## Calcineurin B homologous protein 2 (CHP2) in Homo sapiens

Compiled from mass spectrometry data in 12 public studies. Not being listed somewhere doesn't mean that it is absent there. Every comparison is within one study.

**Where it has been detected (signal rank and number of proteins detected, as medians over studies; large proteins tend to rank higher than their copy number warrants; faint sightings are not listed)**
• jejunal mucosa — rank 740 of 6400 (1 study)
• jejunal enterocytes — rank 1000 of 6200 (1 study)
• colon goblet cells — rank 2100 of 6800 (1 study)
• esophagus — rank 1500 of 3400 (1 study)
• intestine — rank 1600 of 2600 (1 study)
• intestinal organoid monolayers (Homo sapiens with microbial community) — rank 3000 of 6300 (1 study)
• ileum — rank 2400 of 3500 (1 study)
• colon organoids — rank 4100 of 7400 (1 study)
• transplanted colon organoids — rank 4000 of 6700 (1 study)
• colorectal tumor — rank 6700 of 10000 (1 study)

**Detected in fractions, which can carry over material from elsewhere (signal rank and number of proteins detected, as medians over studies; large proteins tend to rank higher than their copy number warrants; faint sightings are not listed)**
• amniotic fluid, extracellular vesicles — rank 340 of 3400 (1 study)

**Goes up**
• differentiated cells vs stem cells [differentiated epithelial cells of human colon organoids grown in vitro vs stem cells of human colon organoids grown in vitro]: 3.7-fold (n=3)

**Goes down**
• colon tumour vs non-tumour mucosa [extracellular vesicles isolated from the interstitium of human colon tissue]: 5.4-fold (n=10)
• colorectal cancer tumor vs adjacent normal tissue [colon tissue from colorectal cancer patients]: 2.2-fold (n=45)
• DRESS vs healthy skin [pan-cytokeratin-positive keratinocytes laser-microdissected from FFPE skin biopsies of people]: 1.7-fold (n=5)
• ulcer edge vs paired non-involved tissue [ileal biopsies from patients with Crohn's disease]: 1.6-fold (n=8)
• reconditioning with whole blood vs decellularized [tissue-engineered human veins]: 1.5-fold (n=15)